Title: I79_013695 DnaJ-like subfamily A member 3, mitochondrial, Cricetulus griseus

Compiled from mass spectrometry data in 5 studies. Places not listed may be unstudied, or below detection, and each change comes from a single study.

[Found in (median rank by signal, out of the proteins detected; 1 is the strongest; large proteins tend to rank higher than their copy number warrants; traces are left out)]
  CHO-K1GS cells [no. 890 of 4700 (1 study)]
  CHO-K1 cells [no. 1100 of 4400 (3 studies, 880 to 1500)]
  V79 cells [no. 1000 of 2200 (1 study)]

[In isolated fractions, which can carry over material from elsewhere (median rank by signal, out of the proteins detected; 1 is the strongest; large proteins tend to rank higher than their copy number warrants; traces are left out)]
  CHO cells, subcellular fractions pooled [no. 730 of 4600 (1 study)]